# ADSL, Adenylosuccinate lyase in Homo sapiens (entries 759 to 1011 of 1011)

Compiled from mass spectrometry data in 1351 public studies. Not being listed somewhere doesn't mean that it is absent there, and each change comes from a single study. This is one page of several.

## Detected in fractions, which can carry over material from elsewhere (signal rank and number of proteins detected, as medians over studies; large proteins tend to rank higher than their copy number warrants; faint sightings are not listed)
* hippocampus, lysis buffer extract [rank 150 of 4300 (1 study)]
* retina, lysis buffer extract [rank 180 of 4400 (1 study)]
* red blood cells, membranes [rank 95 of 770 (2 studies, 58 to 130)]
* retina, RIPA buffer extract [rank 250 of 4600 (1 study)]
* hippocampus, RIPA buffer extract [rank 280 of 4200 (1 study)]
* HEK293T cells, lysosomes [rank 250 of 2700 (1 study)]
* MT-2 cells, culture medium (Homo sapiens with human T-lymphotropic virus 1) [rank 140 of 830 (1 study)]
* HEK293 cells, culture medium [rank 270 of 2500 (1 study)]
* HEK293F cells, cytoplasm [rank 420 of 5700 (1 study)]
* Man-13 embryonic stem cells, culture medium [rank 270 of 2300 (1 study)]
* T128 cells, cell surface [rank 300 of 2800 (1 study)]
* red blood cells, membrane vesicles [rank 120 of 410 (1 study)]
* blood, depleted of abundant proteins [rank 180 of 710 (1 study)]
* Huh7 cells, cytoplasm [rank 540 of 5700 (1 study)]
* HEK293T cells, mitochondria [rank 380 of 2900 (1 study)]
* DiFi cells, extracellular nanoparticles [rank 260 of 1300 (1 study)]
* C-33 A cells, cytoplasm [rank 360 of 2300 (1 study)]
* MIA PaCa-2 cells, soluble fraction [rank 350 of 2000 (1 study)]
* HUVEC, culture medium [rank 450 of 3100 (1 study)]
* Huh7 cells, culture medium [rank 300 of 1400 (1 study)]
* glioblastoma cells, culture medium [rank 390 of 2300 (2 studies, 160 to 620)]
* LNCaP cells, extracellular vesicles [rank 520 of 3800 (1 study)]
* K562 cells, NP-40-soluble fraction [rank 640 of 5400 (1 study)]
* HEK293F cells, cytosol [rank 480 of 2900 (1 study)]
* fibroblasts, cytosol [rank 690 of 6100 (1 study)]
* fibroblasts, cytosol (Homo sapiens with Murine respirovirus) [rank 700 of 5900 (1 study)]
* Jurkat cells, extracellular vesicles [rank 610 of 4100 (2 studies, 520 to 700)]
* MDA-MB-231 cells, sheddome supernatant [rank 440 of 2100 (1 study)]
* HCT116 cells, cytoplasm [rank 540 of 3000 (2 studies, 490 to 580)]
* HEK293 cells, cytosol [rank 460 of 2200 (2 studies, 260 to 660)]
* fibroblasts, culture medium [rank 430 of 1700 (1 study)]
* HEK293 cells, soluble fraction [rank 680 of 4300 (1 study)]
* MDA-MB-231 cells, cytosol [rank 680 of 4200 (1 study)]
* U937 cells, culture medium [rank 490 of 2100 (1 study)]
* brain microvascular endothelial cells, extracellular vesicles [rank 430 of 1500 (1 study)]
* HEK293T cells, FUS droplets [rank 540 of 2400 (1 study)]
* U2OS cells, mitochondrial membranes [rank 670 of 3600 (1 study)]
* PLB-985 cells, extracellular vesicles [rank 450 of 1500 (1 study)]
* MOLM-14 cells, extracellular vesicles [rank 630 of 2800 (1 study)]
* HCT116 cells, culture medium [rank 580 of 2400 (2 studies, 540 to 620)]
* naive pluripotent stem cells, chromatin [rank 940 of 5600 (1 study)]
* BLaER1 cells, chromatin [rank 870 of 4800 (1 study)]
* SW480 cells, extracellular vesicles [rank 560 of 2000 (1 study)]
* MDA-MB-231 cells, culture medium [rank 670 of 2800 (2 studies, 630 to 720)]
* RKO cells, culture medium [rank 600 of 2200 (1 study)]
* IMR-90 cells, insoluble fraction [rank 1100 of 7300 (1 study)]
* KM12L4a cells, culture medium [rank 700 of 2700 (1 study)]
* metastatic melanoma tissue, extracellular vesicles [rank 1000 of 6000 (1 study)]
* Expi293F cells, extracellular vesicles [rank 720 of 2900 (1 study)]
* apoptotic bodies, extracellular vesicles [rank 640 of 2200 (1 study)]
* PNT2 cells, membranes [rank 750 of 3000 (1 study)]
* NB-EBC1 cells, plasma membrane [rank 970 of 5000 (1 study)]
* HBEC34-KT cells, culture medium [rank 1000 of 5000 (1 study)]
* pancreatic ductal adenocarcinoma cells, secretome [rank 820 of 3100 (1 study)]
* HNSCC cell lines, culture medium [rank 810 of 3000 (1 study)]
* lung cancer cell lines, culture medium [rank 950 of 4100 (1 study)]
* vascular smooth muscle cells, extracellular vesicles [rank 920 of 3900 (1 study)]
* NGP cells, plasma membrane [rank 1100 of 5500 (1 study)]
* SW480 cells, culture medium [rank 1100 of 5100 (1 study)]
* KE-37 cells, centrosomes [rank 870 of 3000 (1 study)]
* A549 cells, late endosomes (Homo sapiens with Influenza A virus) [rank 1300 of 7200 (1 study)]
* LAPC-4 cells, extracellular vesicles [rank 1200 of 5600 (1 study)]
* A549 cells, early endosomes (Homo sapiens with Influenza A virus) [rank 1400 of 7400 (1 study)]
* BEAS-2B cells, cytoplasm [rank 1000 of 3800 (1 study)]
* pancreatic cancer cell lines, culture medium [rank 1100 of 4100 (1 study)]
* NLF cells, plasma membrane [rank 1100 of 4300 (1 study)]
* engineered vascular tissue, soluble extract [rank 1600 of 8100 (1 study)]
* HEK293 cells, mitochondria [rank 1100 of 4200 (1 study)]
* neuroblastoma xenograft, plasma membrane [rank 1200 of 4400 (1 study)]
* cancer-associated fibroblasts, culture medium [rank 1200 of 4100 (1 study)]
* NBL-S cells, plasma membrane [rank 1300 of 4800 (1 study)]
* colorectal cancer cell lines, culture medium [rank 1200 of 4100 (1 study)]
* IMR-5 cells, plasma membrane [rank 1300 of 4500 (1 study)]
* HEK293T cells, microsomes [rank 1500 of 6400 (1 study)]
* LS1034 cells, culture medium [rank 1700 of 5700 (1 study)]

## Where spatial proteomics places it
* cytosol [U2OS cells, HEK293 cells, THP-1 cells, iNeurons, iPSC-CMs, A549 cells]

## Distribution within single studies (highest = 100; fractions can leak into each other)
* CAL-51 cells 100, MDA-MB-157 cells 84, HCC1143 cells 75, T47D cells 62, down to MCF7 cells 39
* induced pluripotent stem cells 100, neural progenitor cells 34, cortical neurons 19
* induced pluripotent stem cells 100, RKO cells 72, HT-29 cells 54
* Caki-2 cells 100, ACHN cells 54, Caki-1 cells 45, A-498 cells 40, down to ECRF24 cells 21
* Kasumi-1 cells 100, PLB-985 cells 90, RS4;11 cells 81, HL-60 cells 80, down to Mono-Mac-6 cells 28
* COR-L24 cells 100, TT cells 37, KYSE-270 cells 26, SU.86.86 cells 24
* embryonic stem cells 100, 2102Ep cells 91, foreskin fibroblasts 50
* PNT2 cells membranes 100, Caco-2 cells membranes 22
* HFE cells 100, MKN cells 73, NUGC cells 41
* Jurkat cells 100, HEK293T cells 91, SK-N-AS cells 49, CAL-33 cells 44
* U2OS cells 100, HEK293T cells 66, HCT116 cells 49, RPE1 cells 40
* HLF cells 100, HuH-1 cells 70, PLC/PRF/5 cells 68, HLE cells 64, down to PH5CH hepatocytes 36
* NCI-H2030 cells 100, Jurkat cells 89, K562 cells 76, NCI-H1975 cells 72, down to MCF7 cells 26
* HPAC cells 100, PANC-1 cells 100, SW1990 cells 90, AsPC-1 cells 83, down to Panc 10.05 cells 49
* HLF cells 100, HuH-1 cells 71, PLC/PRF/5 cells 68, HLE cells 65, down to PH5CH cells 36
* NBL-S cells 100, NLF cells 98, SH-SY5Y cells 43
* JHOC-5 cells 100, CaOV3 cells 49, OVSAHO cells 49, A2780 cells 44, down to IGROV1 cells 32
* fractions of neural stem cells: cytosol 100, whole 82, nucleus 15
* fractions of HEK293T cells: whole 100, microsomes 74, REEP5-positive ER membrane vesicles 50

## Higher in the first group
* 22Rv1 prostate cancer cells vs benign RWPE-1 cells, both in MEM — human 22Rv1 prostate cancer cells vs human RWPE-1 benign prostate epithelial cells — 2× (n=3)
* EBV infection (4 days) vs uninfected — primary B cells isolated from human peripheral blood and cultured — 1.4× (n=3)
* EBV infection (7 days) vs uninfected — primary B cells isolated from human peripheral blood and cultured — 1.3× (n=3)
* EBV infection (14 days) vs uninfected — primary B cells isolated from human peripheral blood and cultured — 1.3× (n=3)
* SARS-CoV-2 infection (24 h) vs mock — human Calu-3 cells — 2× (n=3)
* E326K GCase overexpression vs empty vector — human Flp-In T-REx HEK293 cells inducibly expressing V5-FLAG-tagged GCase or empty vector — 1.4× (n=2)
* L444P GCase overexpression vs empty vector — human Flp-In T-REx HEK293 cells inducibly expressing V5-FLAG-tagged GCase or empty vector — 1.4× (n=2)
* MG132 vs DMSO in cysteine-free medium — human HEK293T cells — 2× (n=4)
* iPSC 201B7 vs parental dermal fibroblasts — human induced pluripotent stem cells 201B7 vs human dermal fibroblasts HDF1388 in culture — 1.9× (n=3)
* ATP6V1E1 knockdown vs non-targeting control — lysosomes isolated by Lyso-IP from human K562 CRISPRi cells (total lysosomal extract) — 1.9× (n=3)
* differentiation day 4 (96 h) vs proliferating myoblasts (day -1) — immortalized human KM155C25 skeletal muscle satellite cells — 1.3× (n=3)
* MALAT1 knockdown vs negative control — human LM3 hepatocellular carcinoma cells — 1.5× (n=3)
* LNCaP prostate cancer cells vs benign RWPE-1 cells, both in MEM — human LNCaP prostate cancer cells vs human RWPE-1 benign prostate epithelial cells — 3.9× (n=3)
* 100 nM crenolanib vs DMSO control — extracellular vesicles secreted by human MOLM-14 acute myeloid leukemia cells — 1.4× (n=3)
* 10 nM crenolanib plus 50 nM HPI-1 vs DMSO control — extracellular vesicles secreted by human MOLM-14 acute myeloid leukemia cells — 1.4× (n=3)
* day 10 vs day 1 of differentiation, with IGF1 — primary human myotubes differentiated in culture from skeletal muscle myoblasts in serum-free medium — 1.5× (n=4)
* pancreatoblastoma vs acinar cell carcinoma — formalin-fixed paraffin-embedded pancreas tissue from people — 1.8× (n=10)
* PC3 prostate cancer cells vs benign RWPE-1 cells, both in MEM — human PC3 prostate cancer cells vs human RWPE-1 benign prostate epithelial cells — 2× (n=3)
* blood frozen at -80 °C for 21 days vs fresh, extruded vesicles — erythrocyte membrane vesicles extruded from ghosts of human donor erythrocytes — 2.9× (n=3)
* 2 days after wounding vs 1 day after wounding — full-thickness skin biopsies from leg wounds of healthy older adults — 1.8× (n=14)
* 7 days after wounding vs 1 day after wounding — full-thickness skin biopsies from leg wounds of healthy older adults — 1.6× (n=14)
* periprosthetic joint infection vs non-infectious arthroplasty failure — sonicate fluid from arthroplasty components removed at revision surgery from people — 1.8× (n=24)
* postoperative leakage vs no leakage, day 1 after surgery — postoperative abdominal drain fluid from patients after pancreatic surgery — 1.6× (n=14)
* TNF plus cycloheximide (24 h) vs before treatment — culture supernatant of human THP-1 cells — 2.2× (n=4)
* type B3 thymoma vs type A thymoma — human thymus tissue — 3× (n=5)
* reconditioning with whole blood vs decellularized — tissue-engineered human veins — 3.5× (n=15)
* etoposide-resistant WERI-ETOR vs parental WERI-RB1 — human WERI-RB1 retinoblastoma cells — 1.8× (n=5)

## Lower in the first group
* BRAF-inhibitor-resistant A375R vs parental A375, both DMSO-treated — BRAF-inhibitor-resistant human A375R melanoma cells selected with PLX4032 vs human A375 melanoma cells — 1.9× (n=4)
* 3D culture vs 2D adherent culture, control shGFP cells — human A673 Ewing sarcoma cells — 1.4× (n=3)
* ARDS vs healthy control — sorted CD14++CD16- classical blood monocytes of adults — 2.2× (n=4)
* cortical organoids (IDMA medium) vs undifferentiated iPSCs — 10-week cortical organoids differentiated from human induced pluripotent stem cells vs human induced pluripotent stem cells (UCLiOO017-A-1 line) — 7.2× (n=3)
* cortical organoids (BrainPhys medium) vs undifferentiated iPSCs — 10-week cortical organoids differentiated from human induced pluripotent stem cells vs human induced pluripotent stem cells (UCLiOO017-A-1 line) — 5.5× (n=3)
* 30 days of differentiation vs undifferentiated stem cells — human neocortex-derived neuroepithelial stem cell cultures — 2.3× (n=3)
* 60 days of differentiation vs undifferentiated stem cells — human neocortex-derived neuroepithelial stem cell cultures — 3.6× (n=3)
* 90 days of differentiation vs undifferentiated stem cells — human neocortex-derived neuroepithelial stem cell cultures — 3.1× (n=3)
* 120 days of differentiation vs undifferentiated stem cells — human neocortex-derived neuroepithelial stem cell cultures — 2.5× (n=2)
* 3D bioreactor vs 2D plate culture, supermeres — conditioned medium of human DiFi colorectal cancer cells — 12× (n=3)
* embryoid body differentiation vs undifferentiated stem cells — embryoid bodies differentiated from human HS980 embryonic stem cells vs human HS980 embryonic stem cells — 1.3× (n=3)
* CSC-enriched spheroids in serum-free 3D culture vs adherent parental cells in serum-containing medium — human HCT116 colorectal cancer cells — 1.9× (n=3)
* MRPS27 knockout vs wild type — human HEK293 cells — 1.9× (n=4)
* chronic heat stress 39 °C for 4 days vs 37 °C, wild type — human HEK293T cells — 2.1× (n=3)
* chronic heat stress 39 °C for 4 days vs 37 °C, Hsp90α knockout — human HEK293T cells — 2.1× (n=3)
* chronic heat stress 39 °C for 4 days vs 37 °C, Hsp90β knockout — human HEK293T cells — 1.9× (n=3)
* cPDS vs untreated — human HEK293T cells — 1.5× (n=5)
* day 12 of hepatogenic differentiation vs day 0 undifferentiated — human induced pluripotent stem cells undergoing hepatogenic differentiation — 2.8× (n=4)
* day 12 of HC3X differentiation vs day 0 undifferentiated — human induced pluripotent stem cells undergoing hepatogenic differentiation — 2.7× (n=4)
* day 20 of HC3X differentiation vs day 0 undifferentiated — human induced pluripotent stem cells undergoing hepatogenic differentiation — 2.8× (n=4)
* MG132 (from 2 h after infection) vs no MG132, in vaccinia virus infection at 12 h — human HFFF-TERT fibroblasts — 1.4× (n=3)
* narciclasine (24 h) vs DMSO — human HMC3 microglial cells — 1.5× (n=3)
* Torin2 (24 h) vs DMSO — human HMC3 microglial cells — 1.7× (n=3)
* 50 µM mitragynine (24 h) vs DMSO vehicle — human HT-29 colorectal adenocarcinoma cells — quantified only in vehicle control (n=5)
* induced hepatocytes vs iPSCs, both control — induced hepatocytes differentiated from human iPSCs in culture vs human induced pluripotent stem cells — 2.3× (n=5)
* Ngn2-induced neurons (18 days) vs hiPSCs — human hiPSC-derived Ngn2-induced neurons vs human hiPSCs — 4.5× (n=2)
* day 2 vs day 0 of neuronal differentiation — H9 human embryonic stem cells differentiating into induced neurons by NGN2 induction — 1.5× (n=2)
* day 4 vs day 0 of neuronal differentiation — H9 human embryonic stem cells differentiating into induced neurons by NGN2 induction — 1.6× (n=2)
* day 6 vs day 0 of neuronal differentiation — H9 human embryonic stem cells differentiating into induced neurons by NGN2 induction — 1.8× (n=2)
* day 8 vs day 0 of neuronal differentiation — H9 human embryonic stem cells differentiating into induced neurons by NGN2 induction — 1.5× (n=2); this study has 2 more such comparisons
* 9 days of differentiation vs undifferentiated iPSCs — human iPSC-derived NGN2-induced glial-free excitatory neurons (igNeurons) differentiated from iPSCs — 2.8× (n=3)
* day 15 vs day 9 of differentiation — human iPSC-derived NGN2-induced glial-free excitatory neurons (igNeurons) differentiated from iPSCs — 1.7× (n=3)
* day 40 neurons vs undifferentiated iPSCs — human iPSC-derived NGN2-induced glial-free excitatory neurons (igNeurons) differentiated from iPSCs — 8.1× (n=3)
* day 7 of neuronal induction vs undifferentiated iPSCs — human iPSC-derived cells carrying doxycycline-inducible NGN2, cultured feeder-free — 2× (n=3)
* day 14 of neuronal induction vs undifferentiated iPSCs — human iPSC-derived cells carrying doxycycline-inducible NGN2, cultured feeder-free — 2.3× (n=3)
* day 17 of differentiation vs day 0 — human induced pluripotent stem cells differentiated into keratinocytes in culture — 2.4× (n=5)
* day 7 of neuronal differentiation vs undifferentiated iPSCs — human KOLF2.1J iPSCs differentiated into neurons in culture — 3× (n=5)
* day 10 of neuronal differentiation vs undifferentiated iPSCs — human KOLF2.1J iPSCs differentiated into neurons in culture — 2.9× (n=5)
* day 14 of neuronal differentiation vs undifferentiated iPSCs — human KOLF2.1J iPSCs differentiated into neurons in culture — 2.8× (n=5)
* day 21 of neuronal differentiation vs undifferentiated iPSCs — human KOLF2.1J iPSCs differentiated into neurons in culture — 2.2× (n=5)
* day 5 vs day 0 of doxycycline-induced NGN3 differentiation — human NGN3-inducible iPSC-derived neurons (NGN3m line) differentiated in culture — 1.7× (n=3)
* day 5 vs day 3 of doxycycline-induced NGN3 differentiation — human NGN3-inducible iPSC-derived neurons (NGN3m line) differentiated in culture — 1.7× (n=3)
* day 4 of differentiation vs day 0 iPSCs — human Ff-I01 iPSCs differentiated into hepatocyte-like cells in 2D culture — 1.9× (n=2)
* day 7 of differentiation vs day 0 iPSCs — human Ff-I01 iPSCs differentiated into hepatocyte-like cells in 2D culture — 4.9× (n=3)
* day 9 of differentiation vs day 0 iPSCs — human Ff-I01 iPSCs differentiated into hepatocyte-like cells in 2D culture — 4.8× (n=3)
* day 11 of differentiation vs day 0 iPSCs — human Ff-I01 iPSCs differentiated into hepatocyte-like cells in 2D culture — 5× (n=3); this study has 3 more such comparisons
* apical-out suspension culture vs Matrigel culture, both in differentiation medium for 6 days — human jejunal enteroids derived from adult stem cells — 1.7× (n=4)
* PMA vs untreated, in SNORD91A-inactivated cells — human K562 cells with SNORD91A gene inactivated — 1.6× (n=4)
* day 15 of differentiation vs day 0, wild type — human LUHMES cells differentiated towards neurons in culture — 2.8× (n=3)
* neural progenitor cells vs pluripotent stem cells — neural progenitor cells differentiated from human induced pluripotent stem cells vs human induced pluripotent stem cells — 2.9× (n=6)
* day 21 neural stem cells vs day 0 iPSCs — 3D neural stem cell spheroids derived from human SBAD2 iPSCs by neural induction vs human SBAD2 induced pluripotent stem cells — 1.8× (n=5)
* acinar cell carcinoma vs normal — formalin-fixed paraffin-embedded pancreas tissue from people — 1.8× (n=9)
* day 8 vs day 0 of neuronal induction, 2D culture — human ReNcell neural stem cells differentiated into neurons — 1.6× (n=2)
* day 18 vs day 0 of neuronal induction, 2D culture — human ReNcell neural stem cells differentiated into neurons — 1.4× (n=2)
* day 8 vs day 0 of neuronal induction, 3D culture — human ReNcell neural stem cells differentiated into neurons — 1.7× (n=2)
* day 18 vs day 0 of neuronal induction, 3D culture — human ReNcell neural stem cells differentiated into neurons — 1.9× (n=2)
* differentiated vs undifferentiated, wild type — human SH-SY5Y neuroblastoma cells — 1.8× (n=3)
* retinoic acid in 10% FBS for 6 days vs undifferentiated — human SH-SY5Y neuroblastoma cells — 1.9× (n=3)
* retinoic acid then retinoic acid plus TPA in 10% FBS for 6 days vs undifferentiated — human SH-SY5Y neuroblastoma cells — 1.8× (n=3)
* retinoic acid in 3% FBS for 6 days vs undifferentiated — human SH-SY5Y neuroblastoma cells — 1.7× (n=3)
* FB23-2 (8 µM, 24 h) vs DMSO — patient-derived SU-DIPGXIII diffuse midline glioma cells — 1.8× (n=3)
* oxaliplatin vs untreated, both with scramble siRNA — human SW620 colorectal cancer cells — 6.6× (n=3)
* oxaliplatin vs untreated, both with OGT knockdown — human SW620 colorectal cancer cells — 5.4× (n=3)
* PMA-differentiated M0 macrophages vs undifferentiated THP-1 monocytes — PMA-differentiated human THP-1 macrophages vs human THP-1 cells — 1.8× (n=3)

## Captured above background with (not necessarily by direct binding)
* IL-23alpha co-IP vs empty vector, both UV-irradiated — co-immunoprecipitates from transfected human cells — 2.9× (n=3)
* ATP5A pull-down vs mitochondrial-targeted control, empty vector, DMSO — streptavidin pull-downs of mitochondrial fractions from human cultured cells expressing TurboID (BF) fusions — 2.1× (n=3)
* HA-CCDC127 pull-down vs mock, both in FAM136A knockout cells — anti-HA immunoprecipitates from human HEK293 Flp-In T-REx FAM136A knockout cells grown on glucose — 3× (n=4)
* BmTyr with Cu labeling vs untransfected — human HEK293T cells, nucleus proximity-labeling samples — quantified only in BmTyr Cu (n=3)
* TwinStrep-AMPK alpha1 pull-down vs vector control pull-down — Strep affinity pull-downs from human HEK293T cells — 4× (n=3)
* Ap3A photoaffinity probe with UV vs without UV — streptavidin pull-downs from human HEK293T cell lysate — 9.8× (n=3)
* FLAG-YARS1 pull-down vs FLAG tag alone — anti-FLAG pull-downs from human HEK293T cells transfected with FLAG-tagged YARS1 vs anti-FLAG pull-downs from human HEK293T cells transfected with FLAG tag only — quantified only in FLAG-YARS1 (n=3)
* HA-NS1 (F103/M106, G184) pull-down vs untransfected control — anti-HA pull-downs from human HEK293T cells — 4.5× (n=4)
* full-length HA-NS1 (PR8, S103/I106, G184) pull-down vs untransfected control — anti-HA pull-downs from human HEK293T cells — 2.2× (n=4)
* NUDT5 Y74F-3xFlag pull-down vs untagged control pull-down — anti-FLAG pull-downs from human HEK293T cells — 2.2× (n=3, technical repeats)
* Flag-UBL3 pull-down vs Flag empty vector — anti-FLAG pull-downs from human MDA-MB-231 cells — 9.2× (n=3)
* Flag-UBL3 pull-down vs Flag-UBL3 C113/114A mutant pull-down — anti-FLAG pull-downs from human MDA-MB-231 cells — 8.4× (n=3)
* surface-biotinylated capture vs control capture, hypoxia — streptavidin pull-downs from patient-derived glioblastoma culture U3017MG — 6.2× (n=3)
* endocytosed biotinylated capture vs control capture, hypoxia — streptavidin pull-downs from patient-derived glioblastoma culture U3017MG — 5.7× (n=3)

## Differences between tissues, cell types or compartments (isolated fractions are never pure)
* embryonal carcinoma cells vs foreskin fibroblasts — Homo sapiens — 1.8× higher (n=3)
* primary adipocytes vs stromal vascular fraction — Homo sapiens — 1.5× lower (n=7)
* density fraction 4 (endo-lysosomal-enriched EVs) vs fraction 1 (plasma membrane-enriched EVs) — extracellular vesicles isolated by density gradient from postmortem brain tissue of individuals with Alzheimer's disease — 2.1× lower (n=8)
* density fraction 8 vs fraction 1 — extracellular vesicles isolated by density gradient from postmortem brain tissue of individuals with Alzheimer's disease — 4× lower (n=5)
* immune-enriched vs tumor-enriched cellular neighborhood — archival FFPE triple-negative breast cancer tissue, laser-microdissected cellular neighborhoods — 1.8× higher (n=4)
* P1 subpopulation vs unfractionated bulk sEVs — Homo sapiens cardiac progenitor cells extracellular vesicles — 1.8× lower (n=4)
* nucleus vs cytosol, resting cells — Homo sapiens CD4+ T cells — 6.1× lower (n=3)
* membrane/organelle fraction vs cytosol, resting cells — Homo sapiens CD4+ T cells — 3.7× lower (n=3)
* nucleus vs cytoplasm in mock-infected cells — Homo sapiens cultured cells — 10× lower (n=4)
* exomeres vs extracellular vesicle pellet, 2D culture — conditioned medium of human DiFi colorectal cancer cells — 2.2× higher (n=3)
* supermeres vs extracellular vesicle pellet, 3D culture — conditioned medium of human DiFi colorectal cancer cells — 29× lower (n=3)
* embryonic stem cells vs foreskin fibroblasts — Homo sapiens — 2× higher (n=3)
* fibroblasts vs embryonic stem cells — Homo sapiens — 3.4× lower (n=3)
* fibroblasts vs iPSCs — Homo sapiens — 1.4× lower (n=3)
* foreskin fibroblasts vs H9 embryonic stem cells — Homo sapiens — 1.5× lower (n=3)
* HCT116 vs HCT15 cells, both with BSA vehicle — Homo sapiens — 1.5× higher (n=6)
* nuclear fraction vs cytoplasmic fraction — Homo sapiens HEK293F cells — 7.1× lower (n=4)
* microsomes vs cell lysate — human HEK293T cells expressing cleavable epitope-tagged REEP5 — 1.4× lower (n=3)
* microsomes vs cell lysate — human HEK293T cells expressing cleavable epitope-tagged SEC61b — 1.5× lower (n=3)
* HepG2 cells vs PH5CH hepatocytes — Homo sapiens — 1.8× higher (n=3)
* HLE cells vs PH5CH hepatocytes — Homo sapiens — 1.8× higher (n=3)
* HT-29 cells vs iPSCs — Homo sapiens — 1.8× lower (n=3)
* liver sinusoidal endothelial cells vs hepatocytes — Homo sapiens — 4.2× higher (n=3)
* MCF-7 vs HEK293 cells — Homo sapiens — 4.2× lower (n=3)
* extracellular vesicle fraction vs soluble factor fraction — serum-free conditioned medium of human MRC5 lung fibroblasts — 5.2× lower (n=5)
* nucleus vs whole cell input — human neural stem cells — 4.4× lower (n=4)
* nucleus vs cytosol — human neural stem cells — 6× lower (n=4)
* hSYN1::dTomato+ neurons vs SOX2::EGFP+ progenitors at day 40 — Homo sapiens — 1.3× lower (n=3)
* hSYN1::dTomato+ neurons vs SOX2::EGFP+ progenitors at day 60 — Homo sapiens — 1.3× lower (n=3)
* hSYN1::dTomato+ neurons vs SOX2::EGFP+ progenitors at day 90 — Homo sapiens — 1.4× lower (n=3)
* stroma vs tumor epithelium — Homo sapiens — 1.8× higher (n=15)
* RKO cells vs iPSCs — Homo sapiens — 1.4× lower (n=3)
* type II vs type I fibers, before training — Homo sapiens skeletal muscle — 1.5× higher (n=12)
* fast-twitch vs slow-twitch fibers, before training — Homo sapiens skeletal muscle fibers — 1.6× higher (n=5)
* small extracellular vesicles vs cell lysate — human SW480 colorectal cancer cells — 3.3× lower (n=3)
* large extracellular vesicles vs cell lysate — human SW480 colorectal cancer cells — 3× lower (n=3)
* small membrane-bound remnants vs cell lysate — human SW480 colorectal cancer cells — 2.1× lower (n=3)
* small extracellular vesicles vs cell lysate — human SW620 colorectal cancer cells — 3.8× lower (n=3)
* large extracellular vesicles vs cell lysate — human SW620 colorectal cancer cells — 1.7× lower (n=3)
* small membrane-bound remnants vs cell lysate — human SW620 colorectal cancer cells — 2× lower (n=3)
* extracellular vesicles vs whole cell lysate — Homo sapiens trophectoderm stem cells — 1.5× higher (n=6)
* type 2 vs type 1 fibres, before training — Homo sapiens — 1.6× higher (n=4)
* visceral vs subcutaneous adipose tissue — Homo sapiens — 1.5× lower (n=32)

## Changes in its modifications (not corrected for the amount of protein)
* K134 acetylation (P30566): HDAC3 knockout with catalytically inactive HDAC3 vs wild type — human HAP1 cells — 1.3× lower (n=3)
* K295 acetylation (P30566): KANSL2 knockout vs wild type — human JJN3 multiple myeloma cells — 1.9× lower (n=4)
* K402 acetylation (P30566): HDAC3 knockout with catalytically inactive HDAC3 vs wild type — human HAP1 cells — 1.5× lower (n=3)
* K82 acetylation (P30566): HDAC3 knockout with catalytically inactive HDAC3 vs wild type — human HAP1 cells — 1.4× lower (n=3)
* S112 phosphorylation (P30566): 10% serum (10 min) vs untreated — human ML-1 cells — 14× lower (n=4)
* S9 phosphorylation (P30566): MRTX1257 (24 h) vs DMSO — human NCI-H358 lung cancer cells — 1.4× higher (n=4)
* S9 phosphorylation (P30566): z-VAD-FMK added to carfilzomib vs carfilzomib alone — human MM.1S multiple myeloma cells — 1.9× lower (n=3)
* S9 phosphorylation (P30566): cisplatin for 24 h vs untreated, V5-CT45 cells — human OVCAR5 ovarian cancer cells — 1.7× lower (n=4)
* S9 phosphorylation (P30566): DYRK1B-SFB overexpression (doxycycline, 36 h) vs DYRK1B control line — human RPE1 epithelial cells — 1.9× lower (n=2)
* Y13 phosphorylation (P30566): 10% serum (10 min) vs untreated — human MIA PaCa-2 cells — 17× lower (n=4)